== NAA15 – N(alpha)-acetyltransferase 15, NatA auxiliary subunit, Chlorocebus sabaeus [A0A0D9S0X6] ==

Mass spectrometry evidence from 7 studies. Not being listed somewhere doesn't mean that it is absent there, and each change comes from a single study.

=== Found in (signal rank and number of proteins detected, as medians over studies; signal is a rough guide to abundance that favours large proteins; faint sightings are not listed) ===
Vero E6 cells  rank 330 of 5100 (2 studies, 290 to 370)
Vero E6 cells (Chlorocebus sabaeus with Severe acute respiratory syndrome coronavirus 2)  rank 400 of 2900 (6 studies, 170 to 1200)
COS-7 cells  rank 1700 of 7900 (1 study)